# Nuclear pore complex protein Nup88 (I79_002808), Cricetulus griseus

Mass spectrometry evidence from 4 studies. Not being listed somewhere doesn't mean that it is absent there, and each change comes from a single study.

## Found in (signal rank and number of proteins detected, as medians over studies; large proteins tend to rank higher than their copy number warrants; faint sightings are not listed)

• CHO-K1GS cells	no. 1400 of 4700 (1 study)
• CHO-K1 cells	no. 1500 of 4400 (3 studies)
• V79 cells	no. 1100 of 2200 (1 study)